**G3P4W2 (LRRCT domain-containing protein), Gasterosteus aculeatus**

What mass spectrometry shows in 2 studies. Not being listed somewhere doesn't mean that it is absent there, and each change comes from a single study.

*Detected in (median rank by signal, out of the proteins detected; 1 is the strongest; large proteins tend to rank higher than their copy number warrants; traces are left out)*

* body cavity fluid — rank 41 of 150 (1 study)
* body cavity fluid (Gasterosteus aculeatus with Schistocephalus solidus) — rank 76 of 180 (1 study)
* gill — rank 380 of 1200 (1 study)